**Escherichia coli garR (2-hydroxy-3-oxopropionate reductase)**

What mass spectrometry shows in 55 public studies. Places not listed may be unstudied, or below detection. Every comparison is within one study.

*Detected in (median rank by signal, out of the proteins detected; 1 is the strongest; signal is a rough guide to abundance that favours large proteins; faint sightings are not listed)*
  cultured cells (Escherichia coli with Escherichia phage hildybeyeler) | rank 430 of 2400 (1 study)
  cultured cells (Escherichia coli with Piromyces finnis) | rank 440 of 1600 (1 study)
  cultured cells | rank 580 of 1900 (43 studies, middle half 380 to 850)
  biofilm | rank 920 of 2100 (2 studies, 700 to 1100)
  cultured cells (Escherichia coli with Escherichia virus T7) | rank 1400 of 2700 (1 study)

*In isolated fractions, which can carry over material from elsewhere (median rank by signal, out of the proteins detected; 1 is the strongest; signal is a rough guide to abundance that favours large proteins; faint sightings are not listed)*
  cultured cells, soluble high molecular weight fraction | rank 260 of 1800 (1 study)

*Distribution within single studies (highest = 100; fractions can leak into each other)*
  fractions of cultured cells: Tris-soluble fraction 100

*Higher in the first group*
  L31 deletion vs wild type [Escherichia coli K-12 MG1655 cells]: 1.6x (n=3)
  periplasmic hGH production (DsbA signal peptide) vs empty vector [Escherichia coli W3110 Δrha cells carrying a rhamnose-inducible expression vector, grown in LB]: 2.4x (n=3)
  periplasmic hGH production (Hbp signal peptide) vs empty vector [Escherichia coli W3110 Δrha cells carrying a rhamnose-inducible expression vector, grown in LB]: 2.7x (n=3)
  periplasmic hGH production (OmpA signal peptide) vs empty vector [Escherichia coli W3110 Δrha cells carrying a rhamnose-inducible expression vector, grown in LB]: 1.6x (n=3)
  periplasmic hGH production (PhoA signal peptide) vs empty vector [Escherichia coli W3110 Δrha cells carrying a rhamnose-inducible expression vector, grown in LB]: 2.1x (n=3)
  human serum vs RPMI medium, 2 h [Escherichia coli clinical strain MS14384 cells]: 1.6x (n=6)
  K4M* strain vs K4e parental strain [engineered formatotrophic Escherichia coli K4 strains]: quantified only in K4M* (n=3)
  evolved K4Me1 vs K4e parental strain [engineered formatotrophic Escherichia coli K4 strains]: quantified only in K4Me1 (n=3)
  evolved K4Me2 vs K4e parental strain [engineered formatotrophic Escherichia coli K4 strains]: quantified only in K4Me2 (n=3)

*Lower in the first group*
  dnaKJ and lon deletion vs wild type [Escherichia coli MG1655 cells grown in LB]: 13x (n=2)
  CP4-57 prophage deletion vs wild type, mid-log in LB [Escherichia coli BW25113 cultures]: 1.8x (n=3)
  CP4-57 prophage deletion vs wild type, both with pMW118 vector [Escherichia coli BW25113 cultures carrying the pMW118 vector]: 2.1x (n=3)
  CP4-57 prophage deletion vs wild type, mid-log in LB [Escherichia coli MG1655 cultures]: 2.5x (n=3)
  nanopillar surface NW-850-5 vs smooth titanium control surface [Escherichia coli K12 cells recovered from titanium discs after 24 h]: 2x (n=3)
  90 min outgrowth vs stationary phase (0 min) [Escherichia coli K-12 cells growing in LB]: 2.3x (n=2)
  sdsR deletion vs wild type [Escherichia coli K-12 MG1655 cells grown in Gutnick minimal medium and nitrogen-starved for 24 h]: 1.5x (n=3)
  nitroxoline-resistant mutant M1 vs wild type [Escherichia coli ATCC 25922 grown to early stationary phase in Mueller-Hinton broth]: 1.6x (n=4)
  nitroxoline-resistant mutant M7 vs wild type [Escherichia coli ATCC 25922 grown to early stationary phase in Mueller-Hinton broth]: 1.9x (n=4)
  nitroxoline-resistant mutant M10 vs wild type [Escherichia coli ATCC 25922 grown to early stationary phase in Mueller-Hinton broth]: 2.9x (n=4)
  lon E240K suppressor vs rnpA49 parent, both at 30 C [Escherichia coli K-12 MG1655 cultures]: 1.5x (n=2)
  lon E240K suppressor vs rnpA49 parent, both at 40 C [Escherichia coli K-12 MG1655 cultures]: 1.6x (n=2)
  5x rnpA49 amplification vs rnpA49 parent, both at 30 C [Escherichia coli K-12 MG1655 cultures]: 1.5x (n=2)
  5x rnpA49 amplification vs rnpA49 parent, both at 40 C [Escherichia coli K-12 MG1655 cultures]: 1.9x (n=2)
  2,2'-dipyridyl (iron chelation) vs no chelator, in tusA deletion [Escherichia coli BW25113 cells grown anaerobically in LB with nitrate]: 2.1x (n=3)
  corramycin (0.125x MIC) vs DMSO [Escherichia coli ATCC 25922 cells grown in LB to early stationary phase]: 2.4x (n=4)
  glucose plus casamino acids vs glucose only, argR deletion [Escherichia coli BW25113 cells grown in M9 minimal medium]: quantified only in argR glucose (n=3)
  tolC ybjP double deletion vs wild type, exponential phase [Escherichia coli BW25113 cells grown in Mueller Hinton broth, exponential phase]: 2.3x (n=3)

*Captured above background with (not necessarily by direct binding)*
  Ap3A photoaffinity probe with UV vs beads only [streptavidin pull-downs from wild-type Escherichia coli cell lysate]: quantified only in Ap3A probe (n=3)
  Ap4A photoaffinity probe with UV vs beads only [streptavidin pull-downs from wild-type Escherichia coli cell lysate]: quantified only in Ap4A probe (n=3)
  Ap4A photoaffinity probe with UV vs without UV [streptavidin pull-downs from wild-type Escherichia coli cell lysate]: quantified only in Ap4A probe (n=3)
  phosphohistidine analog probe pull-down vs methyl control probe pull-down [photoaffinity probe streptavidin pull-downs from Escherichia coli K-12 lysate]: 2.8x (n=3)

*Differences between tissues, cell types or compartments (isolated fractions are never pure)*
  Tris/Triton X-100-soluble fraction vs Tris-soluble fraction [Escherichia coli K-12 MG1655 cells grown in LB to early stationary phase]: quantified only in Tris-soluble (n=3)